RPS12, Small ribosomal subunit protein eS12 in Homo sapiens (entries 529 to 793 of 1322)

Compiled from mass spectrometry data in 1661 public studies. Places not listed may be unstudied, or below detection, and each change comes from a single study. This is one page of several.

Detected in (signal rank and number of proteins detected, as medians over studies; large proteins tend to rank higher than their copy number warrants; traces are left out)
• ascending colon  rank 320 of 2300 (1 study)
• ARPE-19 cells  rank 540 of 6600 (2 studies, 210 to 880)
• articular chondrocytes  rank 420 of 4000 (2 studies, 220 to 620)
• SW1463 cells  rank 620 of 8600 (1 study)
• HFFF-TERT fibroblasts (Homo sapiens with Vaccinia virus)  rank 560 of 6900 (2 studies, 280 to 840)
• MFM223 and MDA-MB-231 cells  rank 560 of 6900 (1 study)
• A549 cells (Homo sapiens with Human adenovirus C serotype 5)  rank 510 of 5600 (1 study)
• MSTO-211H spheroids  rank 130 of 360 (1 study)
• high-grade glioma  rank 400 of 3500 (2 studies, 300 to 500)
• SCC61 cells  rank 390 of 3300 (1 study)
• astrocytes (Homo sapiens with Human immunodeficiency virus 1 with Severe acute respiratory syndrome coronavirus 2)  rank 520 of 5600 (1 study)
• lung tumor  rank 480 of 4700 (5 studies, 300 to 930)
• 92-1 cells  rank 380 of 2900 (1 study)
• MDA-MB-415 cells  rank 440 of 4000 (1 study)
• PNT1A cells  rank 510 of 5300 (1 study)
• 2-cell embryo  rank 550 of 6100 (1 study)
• maternal-fetal contact region  rank 240 of 1200 (1 study)
• peripheral blood AML blasts  rank 520 of 5500 (1 study)
• HFFF-TERT fibroblasts  rank 590 of 6900 (2 studies, 300 to 880)
• endometrial stromal cells  rank 250 of 1300 (1 study)
• OSU-CLL cells  rank 210 of 840 (1 study)
• BT-20 cells  rank 560 of 6000 (2 studies, 260 to 860)
• breast tumor  rank 440 of 3700 (8 studies, middle half 360 to 1300)
• primary hepatocytes  rank 510 of 4900 (3 studies, 270 to 520)
• retinal pigment epithelium  rank 610 of 7100 (1 study)
• K029A cells  rank 590 of 6600 (1 study)
• KBM-7 cells  rank 640 of 7500 (1 study)
• Mast97 cells  rank 690 of 8700 (1 study)
• adrenal gland  rank 590 of 6300 (3 studies, 430 to 960)
• HFFF2 cells  rank 610 of 6700 (1 study)
• intestinal organoid monolayers (Homo sapiens with microbial community)  rank 590 of 6300 (1 study)
• naive B cells  rank 430 of 3300 (2 studies, 120 to 730)
• NALM-6 cells  rank 670 of 8100 (1 study)
• OKF6/TERT1 cells  rank 480 of 4100 (1 study)
• BPH1 cells  rank 300 of 1600 (1 study)
• OE19 cells  rank 440 of 3200 (1 study)
• C3A cells  rank 450 of 3400 (1 study)
• N/TERT-1 keratinocytes  rank 640 of 6900 (1 study)
• metastatic pancreatic ductal adenocarcinoma tumor  rank 650 of 7000 (1 study)
• placental villi (Homo sapiens with Zika virus)  rank 440 of 3200 (1 study)
• oral squamous cell carcinoma  rank 520 of 4600 (1 study)
• PC-3 and PC-3M cells  rank 400 of 2600 (1 study)
• embryo  rank 270 of 1200 (1 study)
• iPSC-derived podocytes  rank 450 of 3400 (1 study)
• stratum corneum  rank 460 of 3500 (1 study)
• pericytes (Homo sapiens with Human immunodeficiency virus 1 with Severe acute respiratory syndrome coronavirus 2)  rank 630 of 6500 (1 study)
• vertebra  rank 590 of 5700 (1 study)
• paraganglioma  rank 460 of 3500 (1 study)
• anterior lens capsule  rank 580 of 5500 (1 study)
• SNU-387 cells  rank 620 of 6300 (2 studies, 210 to 1000)
• epithelial cells  rank 420 of 2900 (1 study)
• colon submucosa/wall  rank 440 of 3000 (1 study)
• hepatocyte spheroids  rank 450 of 3200 (3 studies, 440 to 520)
• glioblastoma  rank 460 of 3400 (8 studies, middle half 260 to 610)
• differentiated neural progenitor cells  rank 610 of 5900 (1 study)
• NCI-H292 cells  rank 360 of 2000 (1 study)
• colorectal adenoma  rank 580 of 5200 (2 studies, 530 to 620)
• liver  rank 540 of 4700 (21 studies, middle half 440 to 700)
• Tig120 fibroblasts  rank 470 of 3500 (1 study)
• lung  rank 450 of 3200 (10 studies, middle half 300 to 680)
• skin mast cells  rank 430 of 2900 (1 study)
• adipose tissue mast cells  rank 440 of 3000 (1 study)
• metastatic tumor  rank 370 of 2100 (1 study)
• dermal lymphatic endothelial cells  rank 550 of 4600 (1 study)
• NUGC-4 cells  rank 390 of 2300 (1 study)
• femoral artery  rank 490 of 3600 (1 study)
• buccal epithelial cells  rank 170 of 440 (1 study)
• prostate  rank 410 of 2500 (4 studies, 280 to 1000)
• Ishikawa cells  rank 600 of 5400 (2 studies, 240 to 970)
• skin  rank 410 of 2400 (14 studies, middle half 280 to 580)
• iPSC-derived microglia  rank 580 of 4800 (4 studies, 270 to 770)
• epiretinal membrane  rank 280 of 1200 (1 study)
• HFFF-TERT fibroblasts (Homo sapiens with Human betaherpesvirus 5)  rank 700 of 7000 (2 studies, 530 to 870)
• MCF7 and T47D cells  rank 720 of 7400 (1 study)
• ovarian carcinoma  rank 560 of 4400 (1 study)
• Panc 10.05 cells  rank 620 of 5500 (1 study)
• motor cortex  rank 470 of 3000 (1 study)
• naive pluripotent stem cells  rank 550 of 4300 (1 study)
• esophagus  rank 440 of 2800 (6 studies, 190 to 940)
• UPMM3 cells  rank 480 of 3200 (1 study)
• kidney tubular epithelial cells  rank 810 of 9200 (1 study)
• Huh1 cells  rank 650 of 5900 (2 studies, 200 to 1100)
• TEX cells  rank 700 of 6800 (1 study)
• UPMD2 cells  rank 480 of 3200 (1 study)
• internal thoracic artery endothelial cells  rank 470 of 3000 (1 study)
• Patu-T cells  rank 450 of 2800 (1 study)
• decidua  rank 380 of 1900 (1 study)
• luminal progenitor cells  rank 660 of 5800 (1 study)
• CD8+ T cells  rank 420 of 2400 (4 studies, 170 to 810)
• MCF7-TR cells  rank 310 of 1300 (1 study)
• colon  rank 570 of 4300 (9 studies, middle half 380 to 690)
• prostate tumor xenograft  rank 340 of 1500 (1 study)
• amnion  rank 400 of 2100 (1 study)
• 451Lu cells  rank 550 of 4000 (1 study)
• endothelial cells  rank 580 of 4300 (1 study)
• gingival epithelial cells  rank 300 of 1100 (1 study)
• embryoid bodies  rank 760 of 7200 (1 study)
• NCM460 cells  rank 330 of 1300 (1 study)
• MRC-5 cells (Homo sapiens with Simian adenovirus Y25 with Severe acute respiratory syndrome coronavirus 2)  rank 690 of 5900 (1 study)
• cardiac fibroblasts  rank 510 of 3200 (2 studies, 500 to 520)
• 3D intestinal model  rank 300 of 1100 (1 study)
• medulloblastoma  rank 800 of 7700 (2 studies, 610 to 980)
• Calu-3 cells  rank 780 of 7400 (2 studies, 560 to 1000)
• right atrium  rank 660 of 5200 (2 studies, 580 to 740)
• fibroblasts (Homo sapiens with Murine respirovirus)  rank 780 of 7300 (1 study)
• placenta barrier model  rank 770 of 7000 (1 study)
• 3D intestinal model (Homo sapiens with Entamoeba histolytica)  rank 320 of 1200 (1 study)
• iPSC-derived astrocytes  rank 760 of 6800 (4 studies, 260 to 810)
• SU.86.86 cells  rank 820 of 7900 (1 study)
• dentate gyrus  rank 650 of 4900 (1 study)
• SW1710 cells  rank 470 of 2500 (1 study)
• urinary bladder  rank 520 of 3100 (2 studies, 490 to 540)
• cardiac microtissue  rank 540 of 3300 (1 study)
• 1411H cells  rank 430 of 2100 (1 study)
• tear fluid and conjunctival cells  rank 310 of 1100 (1 study)
• oral squamous cell carcinoma tissue  rank 390 of 1700 (1 study)
• OMM2.3 cells  rank 540 of 3300 (1 study)
• bile duct  rank 500 of 2800 (2 studies, 480 to 520)
• C-28/I2 cells  rank 590 of 3800 (1 study)
• SiHa cells (Homo sapiens with Human papillomavirus type 16)  rank 600 of 3900 (1 study)
• myotubes  rank 490 of 2500 (3 studies, 210 to 640)
• left ventricle  rank 690 of 5000 (5 studies, 480 to 1200)
• dermis  rank 460 of 2300 (3 studies, 250 to 1500)
• ocular surface  rank 390 of 1600 (1 study)
• NB1 cells  rank 890 of 8300 (2 studies, 400 to 1400)
• dermal microvascular endothelial cells  rank 800 of 6700 (2 studies, 260 to 1300)
• right atrial appendage  rank 620 of 3900 (1 study)
• bone marrow mesenchymal stem cells  rank 620 of 4000 (3 studies, 220 to 2600)
• left atrium  rank 720 of 5300 (1 study)
• lung airway cells  rank 380 of 1500 (1 study)
• MEL202 R625G-DEG cells  rank 890 of 7900 (1 study)
• stem cell-derived cerebral organoids  rank 740 of 5600 (1 study)
• iPSC-derived neurons  rank 820 of 6800 (6 studies, 86 to 1300)
• COR-L24 cells  rank 920 of 8500 (1 study)
• thoracic aorta  rank 830 of 6800 (1 study)
• coronary artery smooth muscle cells  rank 600 of 3600 (2 studies, 570 to 630)
• glioma stem cells  rank 850 of 7000 (3 studies, 560 to 1300)
• glomeruli  rank 630 of 3800 (2 studies, 450 to 810)
• podocytes  rank 530 of 2700 (2 studies, 390 to 660)
• monocytes  rank 550 of 2900 (4 studies, 280 to 770)
• carotid atherosclerotic plaque  rank 680 of 4400 (1 study)
• UPMM2 cells  rank 560 of 3000 (1 study)
• Hs 578T cells  rank 770 of 5600 (2 studies, 670 to 880)
• adrenal medulla  rank 510 of 2400 (1 study)
• KYSE-270 cells  rank 940 of 8300 (1 study)
• adipocytes  rank 630 of 3700 (2 studies, 560 to 700)
• small intestine epithelium  rank 310 of 890 (1 study)
• myoblasts  rank 540 of 2700 (2 studies, 250 to 820)
• thrombus  rank 500 of 2300 (1 study)
• iPSC-derived retinal pigment epithelium  rank 900 of 7600 (1 study)
• breast  rank 500 of 2300 (6 studies, 120 to 750)
• WM989-A6-G3 cells  rank 180 of 280 (1 study)
• LNCaP-abl cells  rank 460 of 1900 (1 study)
• KCNR cells  rank 990 of 8700 (1 study)
• GP2d cells  rank 840 of 6200 (1 study)
• lymph node  rank 480 of 2000 (1 study)
• hippocampal graft (Homo sapiens with Mus musculus)  rank 940 of 7600 (1 study)
• distal colon  rank 430 of 1600 (1 study)
• meningioma  rank 430 of 1600 (2 studies, 420 to 450)
• thyroid gland  rank 680 of 4000 (3 studies, 240 to 850)
• TT cells  rank 980 of 8100 (1 study)
• endometrial organoids  rank 360 of 1100 (1 study)
• valve interstitial cells  rank 960 of 7600 (1 study)
• duodenum  rank 400 of 1300 (2 studies, 270 to 530)
• HCC38 cells  rank 340 of 960 (1 study)
• dorsolateral prefrontal cortex  rank 590 of 2800 (1 study)
• iPSC-derived neuronal cells  rank 970 of 7600 (1 study)
• monocytes (Homo sapiens with Zika virus)  rank 590 of 2800 (1 study)
• craniopharyngioma  rank 670 of 3600 (1 study)
• proximal colon  rank 440 of 1600 (1 study)
• medulloblastoma tumor  rank 1000 of 8300 (1 study)
• osteoblasts  rank 940 of 7100 (1 study)
• skin-derived mast cells  rank 720 of 4100 (1 study)
• ileum  rank 670 of 3500 (1 study)
• hepatocytes  rank 680 of 3500 (7 studies, 390 to 880)
• Huh7 cells (Homo sapiens with SARS coronavirus)  rank 920 of 6500 (1 study)
• brown adipocytes  rank 630 of 3100 (1 study)
• pancreatic tumor stroma  rank 500 of 1900 (1 study)
• lung alveoli  rank 470 of 1700 (1 study)
• ventricular zone  rank 590 of 2600 (1 study)
• stem cell-derived islets  rank 790 of 4700 (1 study)
• visceral adipose tissue  rank 550 of 2300 (3 studies, 550 to 760)
• pancreatic stroma  rank 860 of 5300 (1 study)
• HCA2 fibroblasts  rank 520 of 2000 (1 study)
• hTERT-BJ-5ta fibroblasts  rank 570 of 2300 (1 study)
• sensorimotor cortex  rank 680 of 3200 (1 study)
• left ventricle myocardium  rank 340 of 800 (1 study)
• appendix  rank 540 of 2000 (1 study)
• mammary gland  rank 370 of 950 (1 study)
• myospheres  rank 600 of 2500 (1 study)
• HFFF-TERT fibroblasts (Homo sapiens with human cytomegalovirus)  rank 920 of 5800 (1 study)
• inner limiting membrane  rank 310 of 670 (1 study)
• intestine  rank 600 of 2400 (2 studies, 530 to 660)
• hair shaft  rank 260 of 440 (1 study)
• NCI-H838 cells  rank 690 of 3100 (1 study)
• dental pulp  rank 370 of 870 (1 study)
• bone marrow stromal cells  rank 660 of 2800 (2 studies, 590 to 730)
• middle temporal gyrus  rank 710 of 3200 (1 study)
• cortical plate  rank 640 of 2600 (1 study)
• MAST109 cells  rank 1200 of 8700 (1 study)
• stem cell-derived cardiomyocyte aggregates  rank 800 of 4000 (1 study)
• HCCLM3 cells  rank 970 of 5800 (1 study)
• pericytes  rank 1000 of 6500 (1 study)
• neural retina  rank 370 of 810 (1 study)
• mature scar  rank 490 of 1400 (1 study)
• mature monocyte-derived dendritic cells (Homo sapiens with human herpesvirus 2)  rank 800 of 3800 (1 study)
• mature monocyte-derived dendritic cells  rank 800 of 3800 (1 study)
• gastric tumor tissue immune cells  rank 540 of 1600 (1 study)
• intestinal organoids  rank 460 of 1200 (2 studies, 190 to 730)
• skeletal muscle organoids  rank 400 of 920 (1 study)
• amniotic fluid cells  rank 630 of 2200 (2 studies, 58 to 1200)
• VCaP cells  rank 1100 of 6300 (2 studies, 210 to 1900)
• subcutaneous adipose tissue  rank 750 of 3100 (4 studies, 550 to 1000)
• thyroid  rank 600 of 1900 (3 studies, 540 to 770)
• sperm  rank 690 of 2600 (9 studies, middle half 520 to 850)
• sputum  rank 590 of 1800 (3 studies, 320 to 1500)
• hippocampus  rank 880 of 4100 (3 studies, 720 to 1400)
• kidney  rank 760 of 3000 (7 studies, 550 to 2400)
• tear fluid  rank 770 of 3000 (5 studies, 510 to 1200)
• coronary artery  rank 420 of 880 (1 study)
• chorionic villus  rank 360 of 680 (1 study)
• semen  rank 590 of 1800 (1 study)
• sonicate fluid  rank 730 of 2700 (1 study)
• kidney cortex  rank 780 of 3100 (3 studies, 110 to 1200)
• heart  rank 740 of 2800 (5 studies, 520 to 1400)
• intervertebral disc (Homo sapiens with Mycobacterium tuberculosis)  rank 530 of 1400 (1 study)
• blood  rank 830 of 3400 (1 study)
• iris  rank 750 of 2800 (1 study)
• SET-2 cells  rank 1100 of 5900 (1 study)
• B cells  rank 770 of 2900 (3 studies, 110 to 3500)
• SEM cells  rank 1300 of 8100 (1 study)
• KM12 cells  rank 1100 of 5500 (2 studies, 190 to 1900)
• WI-38 cells  rank 740 of 2500 (1 study)
• iPSC-derived neural cells  rank 1300 of 8300 (1 study)
• bone marrow-derived mesenchymal stromal cells  rank 380 of 650 (1 study)
• A673 cells  rank 1100 of 5900 (2 studies, 840 to 1400)
• NCI-H1568 cells  rank 1300 of 7200 (1 study)
• interventricular septum  rank 1100 of 5400 (1 study)
• VM-Cub-1 cells  rank 740 of 2400 (1 study)
• muscle-tendon tissue  rank 830 of 3000 (1 study)
• seminal vesicle  rank 650 of 1800 (1 study)
• HFF cells infected with parasites (Toxoplasma gondii with Homo sapiens)  rank 960 of 4000 (1 study)
• olfactory bulb  rank 800 of 2700 (1 study)
• LNCaP AI cells  rank 1300 of 6700 (1 study)
• skeletal muscle fibers  rank 710 of 2200 (7 studies, 240 to 1700)
• nasal mucosa  rank 760 of 2400 (2 studies, 300 to 1200)
• lymphoblastoid cells  rank 940 of 3600 (2 studies, 800 to 1100)
• JJN-3 cells  rank 1400 of 8400 (1 study)
• terminal ileum  rank 610 of 1500 (1 study)
• skull  rank 1100 of 5100 (1 study)
• glomerulus  rank 680 of 1800 (5 studies, 480 to 1100)
• SGBS preadipocytes  rank 810 of 2600 (1 study)
• diffuse intrinsic pontine glioma cells  rank 820 of 2600 (1 study)
• tubulointerstitium  rank 580 of 1300 (1 study)
• skeletal muscle  rank 750 of 2100 (16 studies, middle half 560 to 940)
• CD8+ T cell clones  rank 870 of 2800 (1 study)
• proximal tubular epithelial cells  rank 1300 of 6400 (1 study)
• blood platelets  rank 920 of 3200 (3 studies, 860 to 1100)
• tumor  rank 1300 of 6200 (1 study)
• carotid artery  rank 760 of 2200 (1 study)
• cortex-derived Silk-Ovarioids  rank 390 of 580 (1 study)
• neutrophils  rank 900 of 3000 (4 studies, 480 to 1500)
• frontal cortex  rank 970 of 3500 (6 studies, 510 to 1500)
• olfactory mucosa  rank 950 of 3300 (1 study)
• type 2 skeletal muscle fibers  rank 720 of 1900 (1 study)